**ClpX-type ZB domain-containing protein (5579027) in Aedes aegypti**

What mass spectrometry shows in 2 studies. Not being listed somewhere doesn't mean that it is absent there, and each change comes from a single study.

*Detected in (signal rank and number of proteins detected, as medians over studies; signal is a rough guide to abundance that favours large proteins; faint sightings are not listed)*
- testis (Aedes aegypti with Wolbachia pipientis)  no. 950 of 2400 (1 study)
- midgut  no. 1500 of 2900 (1 study)

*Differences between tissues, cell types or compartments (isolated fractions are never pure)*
- Aedes aegypti; early embryo vs testis: quantified only in testis (n=3)